# Eukaryotic translation initiation factor 3 subunit B (eif3b), Xenopus tropicalis

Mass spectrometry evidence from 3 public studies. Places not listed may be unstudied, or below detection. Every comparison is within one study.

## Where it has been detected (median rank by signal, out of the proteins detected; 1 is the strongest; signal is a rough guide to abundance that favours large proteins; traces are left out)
  embryo; #170 of 1900 (1 study)
  toe tip with claw; #450 of 2100 (1 study)
  back skin; #640 of 2100 (1 study)
  toe tip; #780 of 2300 (1 study)

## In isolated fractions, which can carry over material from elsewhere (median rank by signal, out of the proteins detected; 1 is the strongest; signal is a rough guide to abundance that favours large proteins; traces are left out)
  skin, stratum corneum; #330 of 1200 (1 study)

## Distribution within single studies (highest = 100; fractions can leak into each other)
  toe tip with claw 100, back skin 45, toe tip 34